# At5g10810 (Enhancer of rudimentary homolog) in Arabidopsis thaliana [Q96319]

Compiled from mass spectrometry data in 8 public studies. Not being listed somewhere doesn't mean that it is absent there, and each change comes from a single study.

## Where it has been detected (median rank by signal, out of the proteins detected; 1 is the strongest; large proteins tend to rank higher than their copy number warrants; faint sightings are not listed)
• cultured cells  no. 1700 of 4700 (2 studies, 800 to 2500)
• root  no. 3700 of 7800 (2 studies, 3000 to 4400)
• seedling  no. 3500 of 6100 (2 studies, 3500 to 3600)
• seed  no. 4200 of 7800 (1 study)
• whole plant  no. 6800 of 10000 (1 study)